Drosophila melanogaster uncNacbeta (Transcription factor BTF3)

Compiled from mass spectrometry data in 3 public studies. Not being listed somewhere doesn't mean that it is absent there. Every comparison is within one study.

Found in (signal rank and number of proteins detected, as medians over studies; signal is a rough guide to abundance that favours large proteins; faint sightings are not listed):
larva — no. 2700 of 5100 (2 studies, 1800 to 3600)
prepupa — no. 3400 of 6900 (1 study)

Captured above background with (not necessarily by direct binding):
Cmb:GFP with GFP nanobody-TurboID vs flies without Cmb:GFP [streptavidin pull-downs from testes lysates of Drosophila expressing GFP nanobody-TurboID]: 2.2× (n=3)